Title: CHL1 – Cell adhesion molecule L1 like in Canis lupus [E2R7N6]

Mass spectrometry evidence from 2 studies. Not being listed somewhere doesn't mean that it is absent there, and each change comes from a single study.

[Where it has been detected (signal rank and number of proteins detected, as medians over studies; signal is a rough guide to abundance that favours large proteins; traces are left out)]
• cerebrospinal fluid  rank 180 of 1000 (1 study)
• mammary tumor  rank 1300 of 2000 (1 study)

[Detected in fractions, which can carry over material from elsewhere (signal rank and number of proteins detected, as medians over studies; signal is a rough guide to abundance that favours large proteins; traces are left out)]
• cerebrospinal fluid, SEC fraction 5  rank 67 of 1200 (1 study)
• cerebrospinal fluid, SEC fraction 4  rank 150 of 1100 (1 study)
• cerebrospinal fluid, depleted of abundant proteins  rank 180 of 1100 (1 study)
• cerebrospinal fluid, extracellular vesicles  rank 300 of 1300 (1 study)

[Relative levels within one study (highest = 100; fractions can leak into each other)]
• fractions of cerebrospinal fluid: SEC fraction 5 100, SEC fraction 4 30, whole 26, depleted of abundant proteins 21, down to extracellular vesicles 10

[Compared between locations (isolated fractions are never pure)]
• SEC fraction 3 (EV-enriched) vs intact CSF, in pooled cerebrospinal fluid from dogs: 2.4-fold lower (n=3)
• SEC fraction 3 vs SEC fraction 4, in pooled cerebrospinal fluid from dogs: 3.7-fold lower (n=3)
• SEC fraction 3 vs SEC fraction 5, in pooled cerebrospinal fluid from dogs: 11-fold lower (n=3)